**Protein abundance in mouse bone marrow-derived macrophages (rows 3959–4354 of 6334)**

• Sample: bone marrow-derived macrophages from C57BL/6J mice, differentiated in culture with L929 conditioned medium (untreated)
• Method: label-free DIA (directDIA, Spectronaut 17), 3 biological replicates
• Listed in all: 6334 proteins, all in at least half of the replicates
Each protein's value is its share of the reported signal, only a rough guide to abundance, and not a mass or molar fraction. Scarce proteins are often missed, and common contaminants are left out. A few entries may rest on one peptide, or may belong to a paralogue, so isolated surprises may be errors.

Rank,Gene,Protein,Abundance (ppm),Found in
3959,Flvcr1,Choline/ethanolamine transporter FLVCR1,23,3/3
3960,Ash2l,Set1/Ash2 histone methyltransferase complex subunit ASH2,23,3/3
3961,Mycbp2,E3 ubiquitin-protein ligase MYCBP2,23,3/3
3962,Ppp2r2d,Serine/threonine-protein phosphatase 2A 55 kDa regulatory subunit B delta isoform,23,3/3
3963,Trmt1,tRNA (guanine(26)-N(2))-dimethyltransferase,23,3/3
3964,Gpatch11,G patch domain-containing protein 11,23,3/3
3965,Peds1,Plasmanylethanolamine desaturase 1,23,3/3
3966,Lrrfip2,Leucine-rich repeat flightless-interacting protein 2,23,3/3
3967,Pithd1,PITH domain-containing protein 1,23,3/3
3968,Stard3,StAR-related lipid transfer protein 3,23,3/3
3969,Gys1,"Glycogen [starch] synthase, muscle",23,3/3
3970,Bub1b,Mitotic checkpoint serine/threonine-protein kinase BUB1 beta,23,3/3
3971,Vmp1,Vacuole membrane protein 1,23,3/3
3972,Wdr33,pre-mRNA 3' end processing protein WDR33,23,3/3
3973,Bacc1,BPTF-associated chromatin complex component 1,23,3/3
3974,Imp3,U3 small nucleolar ribonucleoprotein protein IMP3,23,3/3
3975,Pikfyve,1-phosphatidylinositol 3-phosphate 5-kinase,23,3/3
3976,Gorasp1,Golgi reassembly-stacking protein 1,23,3/3
3977,Atp9b,Probable phospholipid-transporting ATPase IIB,23,3/3
3978,Fam76b,Protein FAM76B,23,3/3
3979,Selenos,Selenoprotein S,23,3/3
3980,Gga3,ADP-ribosylation factor-binding protein GGA3,23,3/3
3981,Tktl1,Transketolase-like protein 1,23,2/3
3982,Eef1a2,Elongation factor 1-alpha 2,23,3/3
3983,Use1,Vesicle transport protein USE1,23,3/3
3984,Abca3,Phospholipid-transporting ATPase ABCA3,23,3/3
3985,Swi5,DNA repair protein SWI5 homolog,23,3/3
3986,Surf6,Surfeit locus protein 6,23,3/3
3987,Txnl4a,Thioredoxin-like protein 4A,23,3/3
3988,Lilrb4b,Leukocyte immunoglobulin-like receptor subfamily B member 4B,23,3/3
3989,Fgd4,"FYVE, RhoGEF and PH domain-containing protein 4",23,3/3
3990,Gins1,DNA replication complex GINS protein PSF1,23,3/3
3991,Mrpl3,Large ribosomal subunit protein uL3m,23,3/3
3992,Gcc2,GRIP and coiled-coil domain-containing protein 2,23,3/3
3993,Ttc38,Tetratricopeptide repeat protein 38,23,3/3
3994,Nlrx1,NLR family member X1,23,3/3
3995,Agpat3,1-acyl-sn-glycerol-3-phosphate acyltransferase gamma,23,3/3
3996,Kat7,Histone acetyltransferase KAT7,23,3/3
3997,Slx9,Ribosome biogenesis protein SLX9 homolog,23,3/3
3998,Mrps7,Small ribosomal subunit protein uS7m,23,3/3
3999,Kif22,Kinesin-like protein KIF22,23,3/3
4000,Fbxo22,F-box only protein 22,23,3/3
4001,Afg2a,ATPase family gene 2 protein homolog A,23,3/3
4002,Ddx31,ATP-dependent DNA helicase DDX31,23,3/3
4003,Mafg,Transcription factor MafG,23,3/3
4004,Dcakd,Dephospho-CoA kinase domain-containing protein,23,3/3
4005,Ccnk,Cyclin-K,23,3/3
4006,Nanp,N-acylneuraminate-9-phosphatase,23,3/3
4007,Mtfr1l,Mitochondrial fission regulator 1-like,23,3/3
4008,Slc30a1,Proton-coupled zinc antiporter SLC30A1,23,3/3
4009,Irak3,Interleukin-1 receptor-associated kinase 3,23,3/3
4010,Mmp12,Macrophage metalloelastase,23,3/3
4011,Rgs18,Regulator of G-protein signaling 18,23,3/3
4012,Ppp3cb,Serine/threonine-protein phosphatase 2B catalytic subunit beta isoform,23,3/3
4013,Pelo,Protein pelota homolog,23,3/3
4014,Ptges2,Prostaglandin E synthase 2,22,3/3
4015,Lmbrd1,Lysosomal cobalamin transport escort protein LMBD1,22,3/3
4016,Nt5c3b,7-methylguanosine phosphate-specific 5'-nucleotidase,22,3/3
4017,Kiaa0513,Uncharacterized protein KIAA0513,22,3/3
4018,Mfsd1,Lysosomal dipeptide transporter MFSD1,22,3/3
4019,Gcdh,"Glutaryl-CoA dehydrogenase, mitochondrial",22,3/3
4020,Q8C708,Transmembrane protein C16orf54 homolog,22,3/3
4021,Actr8,Actin-related protein 8,22,3/3
4022,Pald1,Paladin,22,3/3
4023,Atp7a,Copper-transporting ATPase 1,22,3/3
4024,Mrpl47,Large ribosomal subunit protein uL29m,22,3/3
4025,Ralgapb,Ral GTPase-activating protein subunit beta,22,3/3
4026,Sil1,Nucleotide exchange factor SIL1,22,3/3
4027,Timm29,Mitochondrial import inner membrane translocase subunit Tim29,22,3/3
4028,Nhp2,H/ACA ribonucleoprotein complex subunit 2,22,3/3
4029,Nelfe,Negative elongation factor E,22,3/3
4030,Stau1,Double-stranded RNA-binding protein Staufen homolog 1,22,3/3
4031,Mrpl32,Large ribosomal subunit protein bL32m,22,3/3
4032,Oas2,2'-5'-oligoadenylate synthase 2,22,3/3
4033,Mrps30,Large ribosomal subunit protein mL65,22,3/3
4034,Rbm5,RNA-binding protein 5,22,3/3
4035,Impact,Protein IMPACT,22,3/3
4036,Slc49a4,Solute carrier family 49 member 4,22,3/3
4037,Abhd10,"Palmitoyl-protein thioesterase ABHD10, mitochondrial",22,3/3
4038,Xylt2,Xylosyltransferase 2,22,3/3
4039,Synrg,Synergin gamma,22,3/3
4040,Adap2,Arf-GAP with dual PH domain-containing protein 2,22,3/3
4041,Dixdc1,Dixin,22,2/3
4042,Tmem123,Porimin,22,3/3
4043,Speg,Striated muscle-specific serine/threonine-protein kinase,22,3/3
4044,Parp10,Protein mono-ADP-ribosyltransferase PARP10,22,3/3
4045,Hells,Lymphocyte-specific helicase,22,3/3
4046,Pip5k1a,Phosphatidylinositol 4-phosphate 5-kinase type-1 alpha,22,3/3
4047,Prr12,Proline-rich protein 12,22,3/3
4048,Rab5if,GEL complex subunit OPTI,22,3/3
4049,Ahsa2,Activator of 90 kDa heat shock protein ATPase homolog 2,22,3/3
4050,Slco4a1,Solute carrier organic anion transporter family member 4A1,22,3/3
4051,Rb1,Retinoblastoma-associated protein,22,3/3
4052,Q8C5K5,Uncharacterized protein CXorf38 homolog,22,3/3
4053,Mtpap,"Poly(A) RNA polymerase, mitochondrial",22,3/3
4054,Stx18,Syntaxin-18,22,3/3
4055,Ncapg2,Condensin-2 complex subunit G2,22,3/3
4056,Pik3cd,"Phosphatidylinositol 4,5-bisphosphate 3-kinase catalytic subunit delta isoform",22,3/3
4057,Cox20,"Cytochrome c oxidase assembly protein COX20, mitochondrial",22,3/3
4058,Rpf2,Ribosome production factor 2 homolog,22,3/3
4059,Gtf2e2,General transcription factor IIE subunit 2,22,3/3
4060,Ergic2,Endoplasmic reticulum-Golgi intermediate compartment protein 2,22,3/3
4061,Mdc1,Mediator of DNA damage checkpoint protein 1,22,3/3
4062,Snrnp27,U4/U6.U5 small nuclear ribonucleoprotein 27 kDa protein,22,3/3
4063,Eng,Endoglin,22,3/3
4064,Tlr9,Toll-like receptor 9,22,3/3
4065,Slmap,Sarcolemmal membrane-associated protein,22,3/3
4066,Trabd,TraB domain-containing protein,22,3/3
4067,Mfsd5,Molybdate-anion transporter,22,3/3
4068,Nfkbib,NF-kappa-B inhibitor beta,22,3/3
4069,Cmtm7,CKLF-like MARVEL transmembrane domain-containing protein 7,22,3/3
4070,Rps6ka5,Ribosomal protein S6 kinase alpha-5,22,3/3
4071,Tpcn1,Two pore calcium channel protein 1,22,3/3
4072,Slc16a10,Monocarboxylate transporter 10,22,3/3
4073,Elp3,Elongator complex protein 3,22,3/3
4074,Rrp36,Ribosomal RNA processing protein 36 homolog,22,2/3
4075,Atg16l1,Autophagy-related protein 16-1,22,3/3
4076,Tspan31,Tetraspanin-31,22,3/3
4077,Guca2a,Guanylin,22,2/3
4078,Ormdl1,ORM1-like protein 1,22,3/3
4079,Ccdc167,Coiled-coil domain-containing protein 167,22,3/3
4080,Rab27a,Ras-related protein Rab-27A,22,3/3
4081,Polb,DNA polymerase beta,22,3/3
4082,Pter,N-acetyltaurine hydrolase,22,3/3
4083,Septin10,Septin-10,22,3/3
4084,Ap5b1,AP-5 complex subunit beta-1,22,3/3
4085,Mrpl55,Large ribosomal subunit protein mL55,22,3/3
4086,Rif1,Telomere-associated protein RIF1,22,3/3
4087,Rab22a,Ras-related protein Rab-22A,22,3/3
4088,Slc31a1,High affinity copper uptake protein 1,22,3/3
4089,Mbp,Myelin basic protein,22,3/3
4090,Helz2,3'-5' exoribonuclease HELZ2,22,3/3
4091,Alg3,"Dol-P-Man:Man(5)GlcNAc(2)-PP-Dol alpha-1,3-mannosyltransferase",22,3/3
4092,Pttg1,Securin,22,3/3
4093,Churc1,Protein Churchill,22,3/3
4094,Rnf25,E3 ubiquitin-protein ligase RNF25,22,3/3
4095,Nfatc1,"Nuclear factor of activated T-cells, cytoplasmic 1",22,3/3
4096,Zwint,Outer kinetochore KNL1 complex subunit ZWINT,22,3/3
4097,Tank,TRAF family member-associated NF-kappa-B activator,22,3/3
4098,Sumo2,Small ubiquitin-related modifier 2,22,3/3
4099,Vamp4,Vesicle-associated membrane protein 4,22,3/3
4100,Nsd2,Histone-lysine N-methyltransferase NSD2,22,3/3
4101,Ints10,Integrator complex subunit 10,22,3/3
4102,Ghdc,GH3 domain-containing protein,22,3/3
4103,Notch2,Neurogenic locus notch homolog protein 2,22,3/3
4104,Marchf5,E3 ubiquitin-protein ligase MARCHF5,22,3/3
4105,Plbd1,Phospholipase B-like 1,22,3/3
4106,Wwp1,NEDD4-like E3 ubiquitin-protein ligase WWP1,21,3/3
4107,Rab19,Ras-related protein Rab-19,21,3/3
4108,Il1rn,Interleukin-1 receptor antagonist protein,21,3/3
4109,Cebpz,CCAAT/enhancer-binding protein zeta,21,3/3
4110,Cic,Protein capicua homolog,21,3/3
4111,Cnot10,CCR4-NOT transcription complex subunit 10,21,3/3
4112,Arhgap5,Rho GTPase-activating protein 5,21,3/3
4113,Pitpnm1,Membrane-associated phosphatidylinositol transfer protein 1,21,3/3
4114,Slc33a1,Acetyl-coenzyme A transporter 1,21,3/3
4115,Mrps17,Small ribosomal subunit protein uS17m,21,3/3
4116,Jmjd6,Bifunctional arginine demethylase and lysyl-hydroxylase JMJD6,21,3/3
4117,Dnaaf10,Dynein axonemal assembly factor 10,21,3/3
4118,St3gal5,"Lactosylceramide alpha-2,3-sialyltransferase",21,3/3
4119,Pisd,"Phosphatidylserine decarboxylase proenzyme, mitochondrial",21,3/3
4120,Gstm5,Glutathione S-transferase Mu 5,21,3/3
4121,Rai14,Ankycorbin,21,3/3
4122,Brd2,Bromodomain-containing protein 2,21,3/3
4123,Map3k3,Mitogen-activated protein kinase kinase kinase 3,21,3/3
4124,Mmgt1,ER membrane protein complex subunit 5,21,3/3
4125,G6pc3,Glucose-6-phosphatase 3,21,3/3
4126,Plcl2,Inactive phospholipase C-like protein 2,21,3/3
4127,Zfyve1,Zinc finger FYVE domain-containing protein 1,21,3/3
4128,Lipe,Hormone-sensitive lipase,21,3/3
4129,Ppwd1,Peptidylprolyl isomerase domain and WD repeat-containing protein 1,21,3/3
4130,Abcc3,ATP-binding cassette sub-family C member 3,21,3/3
4131,Pet117,"Protein PET117 homolog, mitochondrial",21,3/3
4132,Yrdc,Threonylcarbamoyl-AMP synthase,21,3/3
4133,Cbr4,3-oxoacyl-[acyl-carrier-protein] reductase,21,3/3
4134,Ints4,Integrator complex subunit 4,21,3/3
4135,Fxn,"Frataxin, mitochondrial",21,3/3
4136,Gtf2a1,Transcription initiation factor IIA subunit 1,21,3/3
4137,Psme3ip1,PSME3-interacting protein,21,3/3
4138,Rnf31,E3 ubiquitin-protein ligase RNF31,21,3/3
4139,Utp15,U3 small nucleolar RNA-associated protein 15 homolog,21,3/3
4140,Dram2,DNA damage-regulated autophagy modulator protein 2,21,2/3
4141,Plekhm1,Pleckstrin homology domain-containing family M member 1,21,3/3
4142,Scin,Scinderin,21,3/3
4143,Tfe3,Transcription factor E3,21,3/3
4144,Rhot2,Mitochondrial Rho GTPase 2,21,3/3
4145,Bltp3b,Bridge-like lipid transfer protein family member 3B,21,3/3
4146,Ilvbl,2-hydroxyacyl-CoA lyase 2,21,3/3
4147,Ptp4a2,Protein tyrosine phosphatase type IVA 2,21,3/3
4148,Wdr45,WD repeat domain phosphoinositide-interacting protein 4,21,3/3
4149,Arl4c,ADP-ribosylation factor-like protein 4C,21,3/3
4150,Kri1,Protein KRI1 homolog,21,3/3
4151,Auh,"Methylglutaconyl-CoA hydratase, mitochondrial",21,3/3
4152,Tmed8,Protein TMED8,21,3/3
4153,Dock4,Dedicator of cytokinesis protein 4,21,3/3
4154,Clec4a,C-type lectin domain family 4 member A,21,3/3
4155,Tspan14,Tetraspanin-14,21,3/3
4156,Kif1c,Kinesin-like protein KIF1C,21,3/3
4157,Cdc123,Translation initiation factor eIF2 assembly protein,21,3/3
4158,Mrpl22,Large ribosomal subunit protein uL22m,21,3/3
4159,Ankle2,Ankyrin repeat and LEM domain-containing protein 2,21,3/3
4160,Eepd1,Endonuclease/exonuclease/phosphatase family domain-containing protein 1,21,3/3
4161,Spag5,Sperm-associated antigen 5,21,3/3
4162,Rdh14,Retinol dehydrogenase 14,21,3/3
4163,Rad51,DNA repair protein RAD51 homolog 1,21,3/3
4164,Wdr44,WD repeat-containing protein 44,21,3/3
4165,H2bc26/H2bu2,Histone H2B type 3-B,21,3/3
4166,Ddx3y,ATP-dependent RNA helicase DDX3Y,21,3/3
4167,Spart,Spartin,21,3/3
4168,Bcl7c,B-cell CLL/lymphoma 7 protein family member C,21,3/3
4169,Ccdc88a,Girdin,21,3/3
4170,Ddx10,Probable ATP-dependent RNA helicase DDX10,21,3/3
4171,Dock5,Dedicator of cytokinesis protein 5,21,3/3
4172,Mrpl15,Large ribosomal subunit protein uL15m,21,3/3
4173,Trim33,E3 ubiquitin-protein ligase TRIM33,21,3/3
4174,Melk,Maternal embryonic leucine zipper kinase,21,3/3
4175,Mvk,Mevalonate kinase,21,3/3
4176,Naa40,N-alpha-acetyltransferase 40,21,3/3
4177,Scaf8,SR-related and CTD-associated factor 8,21,3/3
4178,Clp1,Polyribonucleotide 5'-hydroxyl-kinase Clp1,21,3/3
4179,Opa3,Optic atrophy 3 protein homolog,21,3/3
4180,Usp48,Ubiquitin carboxyl-terminal hydrolase 48,21,3/3
4181,Tbpl1,TATA box-binding protein-like 1,21,3/3
4182,Plcb2,"1-phosphatidylinositol 4,5-bisphosphate phosphodiesterase beta-2",20,3/3
4183,Pbrm1,Protein polybromo-1,20,3/3
4184,Dusp23,Dual specificity protein phosphatase 23,20,3/3
4185,Synj2,Synaptojanin-2,20,3/3
4186,Gnpat,Dihydroxyacetone phosphate acyltransferase,20,3/3
4187,Dop1b,Protein DOP1B,20,3/3
4188,Padi2,Protein-arginine deiminase type-2,20,3/3
4189,Sh3bp2,SH3 domain-binding protein 2,20,3/3
4190,Zfyve21,Zinc finger FYVE domain-containing protein 21,20,3/3
4191,Vps37b,Vacuolar protein sorting-associated protein 37B,20,3/3
4192,Ttc7a,Tetratricopeptide repeat protein 7A,20,3/3
4193,Wdfy1,WD repeat and FYVE domain-containing protein 1,20,2/3
4194,Hmcn1,Hemicentin-1,20,3/3
4195,Mnat1,CDK-activating kinase assembly factor MAT1,20,3/3
4196,Xxylt1,Xyloside xylosyltransferase 1,20,3/3
4197,Polr2l,"DNA-directed RNA polymerases I, II, and III subunit RPABC5",20,3/3
4198,Eral1,"GTPase Era, mitochondrial",20,3/3
4199,Tprkb,EKC/KEOPS complex subunit Tprkb,20,3/3
4200,Atp13a2,Polyamine-transporting ATPase 13A2,20,3/3
4201,Ylpm1,YLP motif-containing protein 1,20,3/3
4202,Cfap54,Cilia- and flagella-associated protein 54,20,3/3
4203,Uqcc2,Ubiquinol-cytochrome c reductase complex assembly factor 2,20,3/3
4204,Arsa,Arylsulfatase A,20,3/3
4205,Anapc7,Anaphase-promoting complex subunit 7,20,3/3
4206,Wdr3,WD repeat-containing protein 3,20,3/3
4207,Foxp1,Forkhead box protein P1,20,3/3
4208,Tmem97,Sigma intracellular receptor 2,20,2/3
4209,Gtse1,G2 and S phase-expressed protein 1,20,3/3
4210,Abhd5,1-acylglycerol-3-phosphate O-acyltransferase ABHD5,20,3/3
4211,Tars2,"Threonine--tRNA ligase, mitochondrial",20,3/3
4212,Mpv17,Mitochondrial inner membrane protein Mpv17,20,3/3
4213,Snx24,Sorting nexin-24,20,3/3
4214,Malt1,Mucosa-associated lymphoid tissue lymphoma translocation protein 1 homolog,20,3/3
4215,Nnt,"NAD(P) transhydrogenase, mitochondrial",20,2/3
4216,Pmf1,Polyamine-modulated factor 1,20,3/3
4217,Sema4d,Semaphorin-4D,20,3/3
4218,Dennd1b,DENN domain-containing protein 1B,20,3/3
4219,Ppcs,Phosphopantothenate--cysteine ligase,20,3/3
4220,Brd3,Bromodomain-containing protein 3,20,3/3
4221,Tcf25,Ribosome quality control complex subunit TCF25,20,3/3
4222,Mrpl18,Large ribosomal subunit protein uL18m,20,3/3
4223,Gabpa,GA-binding protein alpha chain,20,3/3
4224,Ube2g1,Ubiquitin-conjugating enzyme E2 G1,20,3/3
4225,Polr1b,DNA-directed RNA polymerase I subunit RPA2,20,3/3
4226,Q9CYI0,Protein Njmu-R1,20,3/3
4227,Aldh6a1,"Methylmalonate-semialdehyde/malonate-semialdehyde dehydrogenase [acylating], mitochondrial",20,3/3
4228,Rngtt,mRNA-capping enzyme,20,3/3
4229,Gipc2,PDZ domain-containing protein GIPC2,20,3/3
4230,Fbxo7,F-box only protein 7,20,3/3
4231,Cyb561d2,Transmembrane reductase CYB561D2,20,3/3
4232,Fndc3b,Fibronectin type III domain-containing protein 3B,20,3/3
4233,Ccny,Cyclin-Y,20,3/3
4234,Q8WUR0,Protein C19orf12 homolog,20,3/3
4235,Bud23,18S rRNA (guanine-N(7))-methyltransferase,20,3/3
4236,Rbks,Ribokinase,20,3/3
4237,Exoc6,Exocyst complex component 6,20,3/3
4238,Ggta1,"N-acetyllactosaminide alpha-1,3-galactosyltransferase",20,3/3
4239,Slc35a2,UDP-galactose translocator,20,3/3
4240,Gtf3c1,General transcription factor 3C polypeptide 1,20,3/3
4241,Jun,Transcription factor Jun,20,3/3
4242,Tbc1d2b,TBC1 domain family member 2B,20,3/3
4243,Card19,Caspase recruitment domain-containing protein 19,20,3/3
4244,Exog,"Nuclease EXOG, mitochondrial",20,3/3
4245,Igf2bp2,Insulin-like growth factor 2 mRNA-binding protein 2,20,3/3
4246,Ep300,Histone acetyltransferase p300,20,3/3
4247,Utp20,Small subunit processome component 20 homolog,20,3/3
4248,Casp9,Caspase-9,20,3/3
4249,Patl1,Protein PAT1 homolog 1,20,3/3
4250,Cnot6l,CCR4-NOT transcription complex subunit 6-like,20,3/3
4251,Vps8,Vacuolar protein sorting-associated protein 8 homolog,20,3/3
4252,Slc30a6,Zinc transporter 6,20,3/3
4253,Nudt4,Diphosphoinositol polyphosphate phosphohydrolase 2,20,3/3
4254,Cnot3,CCR4-NOT transcription complex subunit 3,20,3/3
4255,Hmgcr,3-hydroxy-3-methylglutaryl-coenzyme A reductase,20,3/3
4256,Cd74,H-2 class II histocompatibility antigen gamma chain,20,3/3
4257,Tmem256,Transmembrane protein 256,20,2/3
4258,Phc2,Polyhomeotic-like protein 2,20,3/3
4259,Kdm2a,Lysine-specific demethylase 2A,20,3/3
4260,Q9CRC3,UPF0235 protein C15orf40 homolog,20,3/3
4261,Gch1,GTP cyclohydrolase 1,20,3/3
4262,Klhdc4,Kelch domain-containing protein 4,20,3/3
4263,Riox2,Ribosomal oxygenase 2,20,3/3
4264,Il3ra,Interleukin-3 receptor subunit alpha,20,3/3
4265,Inpp4a,Inositol polyphosphate-4-phosphatase type I A,20,3/3
4266,Snx16,Sorting nexin-16,20,3/3
4267,Cmbl,Carboxymethylenebutenolidase homolog,20,3/3
4268,Pank4,4'-phosphopantetheine phosphatase,20,3/3
4269,S100a9,Protein S100-A9,20,3/3
4270,Phpt1,14 kDa phosphohistidine phosphatase,20,3/3
4271,Pdpr,"Pyruvate dehydrogenase phosphatase regulatory subunit, mitochondrial",20,3/3
4272,Fam234a,Protein FAM234A,20,3/3
4273,Vps37c,Vacuolar protein sorting-associated protein 37C,20,3/3
4274,Rab43,Ras-related protein Rab-43,20,3/3
4275,Aplp2,Amyloid beta precursor like protein 2,20,3/3
4276,Utp4,U3 small nucleolar RNA-associated protein 4 homolog,20,3/3
4277,Pgs1,"CDP-diacylglycerol--glycerol-3-phosphate 3-phosphatidyltransferase, mitochondrial",20,3/3
4278,Mtmr2,"Phosphatidylinositol-3,5-bisphosphate 3-phosphatase MTMR2",20,3/3
4279,Rrp7a,Ribosomal RNA-processing protein 7 homolog A,20,3/3
4280,Pik3ca,"Phosphatidylinositol 4,5-bisphosphate 3-kinase catalytic subunit alpha isoform",20,3/3
4281,Polr2h,"DNA-directed RNA polymerases I, II, and III subunit RPABC3",20,3/3
4282,Glul,Glutamine synthetase,19,3/3
4283,Llph,Protein LLP homolog,19,3/3
4284,Ttc5,Tetratricopeptide repeat protein 5,19,3/3
4285,Nt5dc3,5'-nucleotidase domain-containing protein 3,19,3/3
4286,Rbmx,"RNA-binding motif protein, X chromosome",19,3/3
4287,Vsig10l,V-set and immunoglobulin domain-containing protein 10-like,19,3/3
4288,Mid1ip1,Mid1-interacting protein 1,19,3/3
4289,Lage3,EKC/KEOPS complex subunit Lage3,19,3/3
4290,Tmem63a,Mechanosensitive cation channel TMEM63A,19,3/3
4291,Mettl1,tRNA (guanine-N(7)-)-methyltransferase,19,3/3
4292,Rit1,GTP-binding protein Rit1,19,3/3
4293,Med28,Mediator of RNA polymerase II transcription subunit 28,19,3/3
4294,Wbp4,WW domain-binding protein 4,19,3/3
4295,Zc3h4,Zinc finger CCCH domain-containing protein 4,19,3/3
4296,Cfl2,Cofilin-2,19,3/3
4297,Map4k4,Mitogen-activated protein kinase kinase kinase kinase 4,19,3/3
4298,Zdhhc3,Palmitoyltransferase ZDHHC3,19,3/3
4299,Ccdc12,Coiled-coil domain-containing protein 12,19,3/3
4300,Dym,Dymeclin,19,3/3
4301,Rars2,"Probable arginine--tRNA ligase, mitochondrial",19,3/3
4302,Mpp7,MAGUK p55 subfamily member 7,19,3/3
4303,Tnip1,TNFAIP3-interacting protein 1,19,3/3
4304,Ring1,E3 ubiquitin-protein ligase RING1,19,3/3
4305,Tpk1,Thiamine pyrophosphokinase 1,19,3/3
4306,Ntmt1,N-terminal Xaa-Pro-Lys N-methyltransferase 1,19,3/3
4307,Cmtm6,CKLF-like MARVEL transmembrane domain-containing protein 6,19,3/3
4308,Rce1,CAAX prenyl protease 2,19,3/3
4309,Kif16b,Kinesin-like protein KIF16B,19,3/3
4310,Il10rb,Interleukin-10 receptor subunit beta,19,3/3
4311,Bag3,BAG family molecular chaperone regulator 3,19,3/3
4312,Selenoh,Selenoprotein H,19,3/3
4313,Chst14,Carbohydrate sulfotransferase 14,19,3/3
4314,Znf593,Zinc finger protein 593,19,3/3
4315,Tmem65,Transmembrane protein 65,19,3/3
4316,Zyg11b,Protein zyg-11 homolog B,19,3/3
4317,Ca5b,"Carbonic anhydrase 5B, mitochondrial",19,3/3
4318,Coq5,"2-methoxy-6-polyprenyl-1,4-benzoquinol methylase, mitochondrial",19,3/3
4319,Exosc7,Exosome complex exonuclease RRP42,19,3/3
4320,Ctdspl2,CTD small phosphatase-like protein 2,19,3/3
4321,Med4,Mediator of RNA polymerase II transcription subunit 4,19,3/3
4322,Kdsr,3-ketodihydrosphingosine reductase,19,3/3
4323,Chid1,Chitinase domain-containing protein 1,19,3/3
4324,Glt8d1,Glycosyltransferase 8 domain-containing protein 1,19,3/3
4325,Trio,Triple functional domain protein,19,3/3
4326,Atp6v0a2,V-type proton ATPase 116 kDa subunit a 2,19,3/3
4327,Trmt61a,tRNA (adenine(58)-N(1))-methyltransferase catalytic subunit TRMT61A,19,3/3
4328,Gid4,Glucose-induced degradation protein 4 homolog,19,2/3
4329,Tom1l2,TOM1-like protein 2,19,3/3
4330,Ada,Adenosine deaminase,19,3/3
4331,Aph1a,Gamma-secretase subunit APH-1A,19,3/3
4332,Ccnt1,Cyclin-T1,19,3/3
4333,Hps6,BLOC-2 complex member HPS6,19,3/3
4334,Rmc1,Regulator of MON1-CCZ1 complex,19,3/3
4335,Vps33b,Vacuolar protein sorting-associated protein 33B,19,3/3
4336,Nek6,Serine/threonine-protein kinase Nek6,19,3/3
4337,Smg9,Nonsense-mediated mRNA decay factor SMG9,19,3/3
4338,Zbtb8os,Protein archease,19,3/3
4339,Crtc3,CREB-regulated transcription coactivator 3,19,3/3
4340,Slc25a25/Slc25a23,Mitochondrial adenyl nucleotide antiporter SLC25A25,19,2/3
4341,Asrgl1,Isoaspartyl peptidase/L-asparaginase,19,3/3
4342,Dnph1,5-hydroxymethyl-dUMP N-hydrolase,19,3/3
4343,Hdac3,Histone deacetylase 3,19,3/3
4344,Tor2a,Torsin-2A,19,3/3
4345,Tox4,TOX high mobility group box family member 4,19,3/3
4346,Nsmce3,Non-structural maintenance of chromosomes element 3 homolog,19,3/3
4347,Macrod1,ADP-ribose glycohydrolase MACROD1,19,3/3
4348,Bckdha,"2-oxoisovalerate dehydrogenase subunit alpha, mitochondrial",19,3/3
4349,Csf1,Macrophage colony-stimulating factor 1,19,3/3
4350,Mrpl20,Large ribosomal subunit protein bL20m,19,3/3
4351,Ceacam1,Cell adhesion molecule CEACAM1,19,3/3
4352,Nat2,Arylamine N-acetyltransferase 2,19,3/3
4353,Plxnd1,Plexin-D1,19,3/3
4354,Cenpe,Centromere-associated protein E,19,3/3